Nucleolar essential protein 1 (NCU02428), Neurospora crassa

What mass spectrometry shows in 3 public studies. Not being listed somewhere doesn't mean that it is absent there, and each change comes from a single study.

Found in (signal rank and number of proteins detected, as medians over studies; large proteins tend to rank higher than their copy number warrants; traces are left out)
* conidia; no. 1200 of 3600 (1 study)
* cultured cells; no. 1300 of 3200 (2 studies, 730 to 1900)
* mycelium; no. 1400 of 3600 (1 study)